Title: TG 20:4_16:1_18:2

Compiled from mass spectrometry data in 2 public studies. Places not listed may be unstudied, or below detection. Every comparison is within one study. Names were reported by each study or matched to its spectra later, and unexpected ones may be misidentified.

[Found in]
blood plasma (Homo sapiens) — 1 study
lung (Mus musculus) — 1 study
lung (Mus musculus with Mycobacterium tuberculosis) — 1 study

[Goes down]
12 weeks after Mycobacterium tuberculosis infection vs uninfected — lung of adult female BALB/c mice — 1.7-fold (n=5)